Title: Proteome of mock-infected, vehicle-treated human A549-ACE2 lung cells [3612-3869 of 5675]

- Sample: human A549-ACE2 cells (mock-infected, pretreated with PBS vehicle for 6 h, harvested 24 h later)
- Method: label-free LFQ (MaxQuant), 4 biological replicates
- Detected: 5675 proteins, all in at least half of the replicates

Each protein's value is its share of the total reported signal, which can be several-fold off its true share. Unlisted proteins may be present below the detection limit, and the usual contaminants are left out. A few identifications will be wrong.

Protein odr-4 homolog (ODR4): 29 ppm; Probable aminopeptidase NPEPL1 (NPEPL1): 29 ppm; WD repeat-containing protein 44 (WDR44): 29 ppm; YTH domain-containing family protein 1 (YTHDF1): 29 ppm; Protein PIMREG (PIMREG): 29 ppm, found in 2 of 4; Protein jagged-1 (JAG1): 29 ppm; DNA polymerase alpha catalytic subunit (POLA1): 29 ppm; RNA demethylase ALKBH5 (ALKBH5): 29 ppm; Dihydroxyacetone phosphate acyltransferase (GNPAT): 28 ppm; Disks large homolog 1 (DLG1): 28 ppm; Alpha-galactosidase A (GLA): 28 ppm; UBX domain-containing protein 8 (UBXN8): 28 ppm, found in 3 of 4; PHD finger protein 23 (PHF23): 28 ppm, found in 3 of 4; Protein PAXX (PAXX): 28 ppm; Mitogen-activated protein kinase 14 (MAPK14): 28 ppm; CCR4-NOT transcription complex subunit 11 (CNOT11): 28 ppm; ATP-dependent RNA helicase DDX51 (DDX51): 28 ppm; Inositol 1,4,5-trisphosphate receptor-interacting protein (ITPRIP): 28 ppm.
Vitamin K epoxide reductase complex subunit 1-like protein 1 (VKORC1L1): 28 ppm; Probable U3 small nucleolar RNA-associated protein 11 (UTP11): 28 ppm; BRISC and BRCA1-A complex member 1 (BABAM1): 28 ppm; EKC/KEOPS complex subunit GON7 (GON7): 28 ppm; Coiled-coil domain-containing protein 9 (CCDC9): 28 ppm; Inner nuclear membrane protein Man1 (LEMD3): 28 ppm; Phosphatidate phosphatase LPIN1 (LPIN1): 28 ppm; Zinc finger protein 384 (ZNF384): 28 ppm; SUN domain-containing protein 1 (SUN1): 28 ppm; Deoxycytidylate deaminase (DCTD): 28 ppm; Glucosamine-6-phosphate deaminase 2 (GNPDA2): 28 ppm, found in 3 of 4; Cystatin-C (CST3): 28 ppm; WW domain-containing transcription regulator protein 1 (WWTR1): 28 ppm; Normal mucosa of esophagus-specific gene 1 protein (NMES1): 28 ppm; Serine protease HTRA2, mitochondrial (HTRA2): 28 ppm; Transport and Golgi organization protein 1 homolog (MIA3): 28 ppm; FH1/FH2 domain-containing protein 1 (FHOD1): 28 ppm; Cytosolic iron-sulfur assembly component 2A (CIAO2A): 28 ppm.
2'-5'-oligoadenylate synthase 1 (OAS1): 28 ppm; Ribosome biogenesis protein SLX9 homolog (SLX9): 28 ppm; Protein TASOR (TASOR): 28 ppm; Oxysterol-binding protein-related protein 9 (OSBPL9): 28 ppm; Exocyst complex component 1 (EXOC1): 28 ppm; Prostaglandin G/H synthase 2 (PTGS2): 28 ppm; Serine/threonine-protein kinase mTOR (MTOR): 28 ppm; Charged multivesicular body protein 6 (CHMP6): 28 ppm; Protein FAM91A1 (FAM91A1): 28 ppm; Tyrosine-protein phosphatase non-receptor type 2 (PTPN2): 28 ppm; Protein LZIC (LZIC): 28 ppm; Bromodomain-containing protein 2 (BRD2): 28 ppm; SOSS complex subunit C (INIP): 28 ppm; Endoplasmic reticulum lectin 1 (ERLEC1): 28 ppm; Transcriptional repressor p66-alpha (GATAD2A): 28 ppm; Serine/threonine-protein phosphatase 2A 56 kDa regulatory subunit gamma isoform (PPP2R5C): 28 ppm; Presenilin-1 (PSEN1): 28 ppm; Sideroflexin-4 (SFXN4): 28 ppm.
SLAIN motif-containing protein 2 (SLAIN2): 28 ppm; Leucine-rich repeat-containing G-protein coupled receptor 4 (LGR4): 28 ppm; Mitochondrial ribonuclease P catalytic subunit (PRORP): 28 ppm; Tumor necrosis factor receptor type 1-associated DEATH domain protein (TRADD): 28 ppm; Coiled-coil and C2 domain-containing protein 1B (CC2D1B): 28 ppm; Mortality factor 4-like protein 2 (MORF4L2): 28 ppm; Protein O-GlcNAcase (OGA): 28 ppm; AP2-associated protein kinase 1 (AAK1): 28 ppm; Armadillo-like helical domain-containing protein 3 (ARMH3): 28 ppm; Liprin-alpha-1 (PPFIA1): 28 ppm; Neuropilin-2 (NRP2): 28 ppm; Protein phosphatase 1 regulatory subunit 12C (PPP1R12C): 28 ppm; SR-related and CTD-associated factor 8 (SCAF8): 28 ppm; Vacuolar fusion protein CCZ1 homolog (CCZ1/CCZ1B): 28 ppm; Peroxisomal 2,4-dienoyl-CoA reductase [(3E)-enoyl-CoA-producing] (DECR2): 27 ppm; p21-activated protein kinase-interacting protein 1 (PAK1IP1): 27 ppm; PIN2/TERF1-interacting telomerase inhibitor 1 (PINX1): 27 ppm; Vesicle-associated membrane protein 7 (VAMP7): 27 ppm.
DNA-directed RNA polymerase III subunit RPC4 (POLR3D): 27 ppm; tRNA-dihydrouridine(20) synthase [NAD(P)+]-like (DUS2): 27 ppm; Complement decay-accelerating factor (CD55): 27 ppm; Ubiquitin-conjugating enzyme E2 Q1 (UBE2Q1): 27 ppm; DIS3-like exonuclease 2 (DIS3L2): 27 ppm; Arf-GAP domain and FG repeat-containing protein 2 (AGFG2): 27 ppm; DNA-directed RNA polymerases I, II, and III subunit RPABC5 (POLR2L): 27 ppm, found in 3 of 4; Coiled-coil domain-containing protein 86 (CCDC86): 27 ppm; Mediator of RNA polymerase II transcription subunit 9 (MED9): 27 ppm; Phosphopantothenate--cysteine ligase (PPCS): 27 ppm; U3 small nucleolar ribonucleoprotein protein IMP4 (IMP4): 27 ppm; Beta-parvin (PARVB): 27 ppm; Anillin (ANLN): 27 ppm; Pleckstrin homology-like domain family B member 2 (PHLDB2): 27 ppm; Probable ATP-dependent RNA helicase DDX41 (DDX41): 27 ppm; Calcineurin subunit B type 1 (PPP3R1): 27 ppm; BRISC complex subunit Abraxas 2 (ABRAXAS2): 27 ppm; DCN1-like protein 5 (DCUN1D5): 27 ppm.
BRCA1-A complex subunit RAP80 (UIMC1): 27 ppm; NAD kinase 2, mitochondrial (NADK2): 27 ppm; Autophagy-related protein 9A (ATG9A): 27 ppm; Uncharacterized protein KIAA1143 (KIAA1143): 27 ppm; Kinesin-like protein KIFC3 (KIFC3): 27 ppm; TATA-binding protein-associated factor 172 (BTAF1): 27 ppm; Gamma-tubulin complex component 2 (TUBGCP2): 27 ppm; Cyclin-dependent kinase 4 (CDK4): 27 ppm; Gasdermin-E (GSDME): 27 ppm; Syntaxin-binding protein 1 (STXBP1): 27 ppm; ADP-ribosylation factor GTPase-activating protein 3 (ARFGAP3): 27 ppm; Forkhead box protein K2 (FOXK2): 27 ppm; Zinc transporter ZIP6 (SLC39A6): 27 ppm; 5'-AMP-activated protein kinase subunit gamma-1 (PRKAG1): 27 ppm; Integrin alpha-5 (ITGA5): 27 ppm; mRNA-decapping enzyme 1A (DCP1A): 27 ppm; BCL2/adenovirus E1B 19 kDa protein-interacting protein 2 (BNIP2/ATCAY): 27 ppm; Putative E3 ubiquitin-protein ligase UBR7 (UBR7): 27 ppm.
DNA primase large subunit (PRIM2): 27 ppm; CDK5 regulatory subunit-associated protein 2 (CDK5RAP2): 27 ppm, found in 3 of 4; WD repeat-containing protein 46 (WDR46): 27 ppm; Nonsense-mediated mRNA decay factor SMG8 (SMG8): 27 ppm; Serine/threonine-protein phosphatase 4 regulatory subunit 3A (PPP4R3A): 27 ppm; Serine/threonine-protein kinase N2 (PKN2): 27 ppm; Alpha-1,6-mannosyl-glycoprotein 2-beta-N-acetylglucosaminyltransferase (MGAT2): 27 ppm; Phosphofurin acidic cluster sorting protein 1 (PACS1): 27 ppm; Mitochondrial import receptor subunit TOM34 (TOMM34): 27 ppm; Probable helicase senataxin (SETX): 27 ppm, found in 2 of 4; RNA-binding protein 4B (RBM4B): 27 ppm, found in 3 of 4; SR-related and CTD-associated factor 4 (SCAF4): 27 ppm; U3 small nucleolar RNA-associated protein 25 homolog (UTP25): 27 ppm; Receptor for retinol uptake STRA6 (STRA6): 27 ppm; Major centromere autoantigen B (CENPB): 27 ppm; Protein CUSTOS (CUSTOS): 26 ppm; ADP-ribose glycohydrolase OARD1 (OARD1): 26 ppm; Zinc transporter ZIP1 (SLC39A1): 26 ppm.
Inositol-tetrakisphosphate 1-kinase (ITPK1): 26 ppm; SH3KBP1-binding protein 1 (SHKBP1): 26 ppm; E3 ubiquitin-protein ligase ZNF598 (ZNF598): 26 ppm; Dedicator of cytokinesis protein 7 (DOCK7): 26 ppm; Pseudouridylate synthase RPUSD2 (RPUSD2): 26 ppm, found in 3 of 4; CDP-diacylglycerol--inositol 3-phosphatidyltransferase (CDIPT): 26 ppm; Pseudouridylate synthase TRUB1 (TRUB1): 26 ppm; WW domain-containing adapter protein with coiled-coil (WAC): 26 ppm; Carnosine N-methyltransferase (CARNMT1): 26 ppm; Ubiquinol-cytochrome c reductase complex assembly factor 4 (UQCC4): 26 ppm; N(6)-adenosine-methyltransferase non-catalytic subunit METTL14 (METTL14): 26 ppm; Ribosome quality control complex subunit NEMF (NEMF): 26 ppm; Kinase D-interacting substrate of 220 kDa (KIDINS220): 26 ppm; Microtubule-associated protein 1S (MAP1S): 26 ppm; YTH domain-containing protein 1 (YTHDC1): 26 ppm; Brefeldin A-inhibited guanine nucleotide-exchange protein 2 (ARFGEF2): 26 ppm; Cleavage and polyadenylation specificity factor subunit 4 (CPSF4): 26 ppm; Cytochrome c oxidase assembly protein COX11, mitochondrial (COX11): 26 ppm.
Protein strawberry notch homolog 1 (SBNO1): 26 ppm; ELKS/Rab6-interacting/CAST family member 1 (ERC1): 26 ppm; Golgi to ER traffic protein 4 homolog (GET4): 26 ppm; Myocardin-related transcription factor B (MRTFB): 26 ppm; Ubiquitin carboxyl-terminal hydrolase 22 (USP22): 26 ppm; E3 ubiquitin-protein ligase makorin-2 (MKRN2): 26 ppm; Splicing factor Cactin (CACTIN): 26 ppm; EARP and GARP complex-interacting protein 1 (EIPR1): 26 ppm; Gamma-soluble NSF attachment protein (NAPG): 26 ppm; Transcriptional regulator protein Pur-beta (PURB): 26 ppm; Claudin-1 (CLDN1): 26 ppm; Telomere length regulation protein TEL2 homolog (TELO2): 26 ppm; Annexin A13 (ANXA13): 26 ppm; DnaJ homolog subfamily C member 1 (DNAJC1): 26 ppm; Transmembrane protein 192 (TMEM192): 26 ppm; Nucleoporin NDC1 (NDC1): 26 ppm; Charged multivesicular body protein 7 (CHMP7): 26 ppm; Glutamine amidotransferase-like class 1 domain-containing protein 1 (GATD1): 26 ppm.
Kynurenine--oxoglutarate transaminase 3 (KYAT3): 26 ppm; Exocyst complex component 8 (EXOC8): 26 ppm; KN motif and ankyrin repeat domain-containing protein 2 (KANK2): 26 ppm; Lysine-specific demethylase 5C (KDM5C): 26 ppm; Tyrosine-protein kinase Lyn (LYN): 26 ppm; Formin-binding protein 1-like (FNBP1L): 26 ppm; Guanine nucleotide-binding protein subunit beta-4 (GNB4): 26 ppm; FAST kinase domain-containing protein 5, mitochondrial (FASTKD5): 26 ppm; Mediator of RNA polymerase II transcription subunit 4 (MED4): 26 ppm; Methylthioribulose-1-phosphate dehydratase (APIP): 26 ppm; Ubiquitin-conjugating enzyme E2 E2 (UBE2E2): 26 ppm; Bifunctional polynucleotide phosphatase/kinase (PNKP): 26 ppm; RNA-binding protein 7 (RBM7): 26 ppm; Cyclin-dependent kinase 6 (CDK6): 26 ppm; SUN domain-containing protein 2 (SUN2): 26 ppm; tRNA (guanine-N(7)-)-methyltransferase non-catalytic subunit WDR4 (WDR4): 26 ppm; NADH-ubiquinone oxidoreductase chain 4 (MT-ND4): 26 ppm; Serine/threonine-protein phosphatase 2A 56 kDa regulatory subunit epsilon isoform (PPP2R5E): 26 ppm.
Glycerol-3-phosphate dehydrogenase 1-like protein (GPD1L): 26 ppm; Protein phosphatase Slingshot homolog 3 (SSH3): 26 ppm; Oxysterol-binding protein-related protein 3 (OSBPL3): 26 ppm; Carnitine O-palmitoyltransferase 2, mitochondrial (CPT2): 26 ppm; Negative elongation factor C/D (NELFCD): 26 ppm; THO complex subunit 6 (THOC6): 26 ppm; Vacuolar protein sorting-associated protein 26C (VPS26C): 26 ppm; RUS family member 1 (RUSF1): 26 ppm; Integrator complex subunit 13 (INTS13): 26 ppm; Cathepsin Z (CTSZ): 26 ppm; Polycomb protein SUZ12 (SUZ12): 26 ppm; Interferon-induced protein with tetratricopeptide repeats 5 (IFIT5): 26 ppm; COMM domain-containing protein 4 (COMMD4): 26 ppm; E3 SUMO-protein ligase NSE2 (NSMCE2): 25 ppm; Ubiquitin/ISG15-conjugating enzyme E2 L6 (UBE2L6): 25 ppm; Methionine-R-sulfoxide reductase B3 (MSRB3): 25 ppm; Leucine-rich repeat-containing protein 20 (LRRC20): 25 ppm; Cytotoxic granule associated RNA binding protein TIA1 (TIA1): 25 ppm.
Thioredoxin reductase 2, mitochondrial (TXNRD2): 25 ppm; FYVE and coiled-coil domain-containing protein 1 (FYCO1): 25 ppm; Sodium/potassium-transporting ATPase subunit gamma (FXYD2): 25 ppm; PH domain leucine-rich repeat-containing protein phosphatase 1 (PHLPP1): 25 ppm; Ribosomal protein S6 kinase alpha-1 (RPS6KA1): 25 ppm; GEL complex subunit OPTI (RAB5IF): 25 ppm; Zinc transporter ZIP11 (SLC39A11): 25 ppm, found in 3 of 4; Crooked neck-like protein 1 (CRNKL1): 25 ppm; Phosphatidylinositol 3,4,5-trisphosphate 5-phosphatase 2 (INPPL1): 25 ppm; Mediator of RNA polymerase II transcription subunit 15 (MED15): 25 ppm; RNA N(6)-adenosine-methyltransferase METTL16 (METTL16): 25 ppm; tRNA (cytidine(32)/guanosine(34)-2'-O)-methyltransferase (FTSJ1): 25 ppm; Mitochondrial enolase superfamily member 1 (ENOSF1): 25 ppm; Tetraspanin-15 (TSPAN15): 25 ppm; Syntaxin-binding protein 3 (STXBP3): 25 ppm; Palmitoyltransferase ZDHHC5 (ZDHHC5): 25 ppm; PDZ domain-containing protein 11 (PDZD11): 25 ppm; Ubiquitin-conjugating enzyme E2 variant 3 (UEVLD): 25 ppm.
A-kinase anchor protein 9 (AKAP9): 25 ppm; Ras-related protein Rab-8B (RAB8B): 25 ppm; Mitochondrial import inner membrane translocase subunit Tim21 (TIMM21): 25 ppm; Unconventional myosin-XVB (MYO15B): 25 ppm; F-box only protein 6 (FBXO6): 25 ppm, found in 3 of 4; Liprin-beta-1 (PPFIBP1): 25 ppm; Ubiquitin carboxyl-terminal hydrolase 24 (USP24): 25 ppm; LLGL scribble cell polarity complex component 2 (LLGL2): 25 ppm; Hepatitis A virus cellular receptor 1 (HAVCR1): 25 ppm; NAD(P)H oxidoreductase RTN4IP1, mitochondrial (RTN4IP1): 25 ppm; Protein spinster homolog 1 (SPNS1): 25 ppm; Mitogen-activated protein kinase 3 (MAPK3): 25 ppm; Chromodomain-helicase-DNA-binding protein 1-like (CHD1L): 25 ppm; Serine/threonine-protein phosphatase 6 regulatory ankyrin repeat subunit A (ANKRD28): 25 ppm; Striatin-interacting protein 1 (STRIP1): 25 ppm; Transmembrane protein 65 (TMEM65): 25 ppm; Protein GOLM2 (GOLM2): 25 ppm; Erbin (ERBIN): 25 ppm.
CD276 antigen (CD276): 25 ppm; Pseudouridine-5'-phosphatase (PUDP): 25 ppm; Ganglioside-induced differentiation-associated protein 1 (GDAP1): 25 ppm; Glycoprotein-N-acetylgalactosamine 3-beta-galactosyltransferase 1 (C1GALT1): 25 ppm; Sorting nexin-7 (SNX7): 25 ppm, found in 3 of 4; GA-binding protein alpha chain (GABPA): 25 ppm; CAP-Gly domain-containing linker protein 2 (CLIP2): 25 ppm; TSC22 domain family protein 4 (TSC22D4): 25 ppm; Spermatogenesis-associated serine-rich protein 2 (SPATS2): 25 ppm; Transcriptional regulator ATRX (ATRX): 25 ppm; Methylmalonate-semialdehyde/malonate-semialdehyde dehydrogenase [acylating], mitochondrial (ALDH6A1): 25 ppm; IQ motif and SEC7 domain-containing protein 2 (IQSEC2): 25 ppm; Cilia- and flagella-associated protein 36 (CFAP36): 25 ppm; Large ribosomal subunit protein mL66 (MRPS18A): 25 ppm; Chromodomain-helicase-DNA-binding protein 1 (CHD1): 25 ppm; L-xylulose reductase (DCXR): 25 ppm; B-cell CLL/lymphoma 9-like protein (BCL9L): 25 ppm; Serine/threonine-protein kinase 4 (STK4): 25 ppm.
F-box only protein 7 (FBXO7): 25 ppm; Biorientation of chromosomes in cell division protein 1 (BOD1): 25 ppm; Protein zwilch homolog (ZWILCH): 25 ppm; Renin receptor (ATP6AP2): 25 ppm; rRNA methyltransferase 3, mitochondrial (MRM3): 25 ppm; DNA mismatch repair protein Mlh1 (MLH1): 25 ppm.